## ALDH1B1 Aldehyde dehydrogenase 1 family member B1, Sus scrofa

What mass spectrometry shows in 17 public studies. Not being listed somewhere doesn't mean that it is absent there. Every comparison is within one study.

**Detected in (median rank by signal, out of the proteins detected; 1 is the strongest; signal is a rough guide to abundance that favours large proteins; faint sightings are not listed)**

- kidney	rank 220 of 3300 (1 study)
- jejunum	rank 660 of 3500 (1 study)
- anterior pituitary cells	rank 910 of 6400 (1 study)
- ileum	rank 720 of 3300 (1 study)
- duodenum	rank 780 of 3500 (1 study)
- jejunum	rank 490 of 1300 (1 study)
- artery	rank 650 of 2100 (1 study)
- cecum	rank 880 of 3500 (1 study)
- distal colon	rank 850 of 3200 (1 study)
- stomach pylorus	rank 900 of 3000 (1 study)
- liver	rank 1000 of 3700 (2 studies, 460 to 1600)
- glomerulus	rank 650 of 1400 (1 study)
- jejunum (Sus scrofa domesticus with Porcine epidemic diarrhea virus)	rank 730 of 1300 (1 study)
- granulosa cells	rank 2000 of 3100 (1 study)
- peripheral blood mononuclear cells	rank 2000 of 2800 (1 study)
- cerebral cortex	rank 2600 of 4600 (1 study)
- caudate nucleus	rank 2700 of 5100 (1 study)
- lung	rank 3100 of 6100 (1 study)
- proximal colon	rank 2400 of 3500 (1 study)
- endometrium	rank 3100 of 5100 (1 study)
- pancreatic ductal organoids	rank 4600 of 8300 (1 study)

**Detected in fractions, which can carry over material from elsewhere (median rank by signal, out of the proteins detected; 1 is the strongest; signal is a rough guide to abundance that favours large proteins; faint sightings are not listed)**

- liver, microsomes	rank 250 of 1600 (1 study)
- kidney, cytosol	rank 410 of 1600 (1 study)

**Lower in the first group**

- 360 days vs 60 days of age [backfat of Ningxiang barrow pigs]: 1.7-fold (n=3)
- PEDV infection vs uninfected control [jejunum of 7-day-old piglets]: 2-fold (n=7)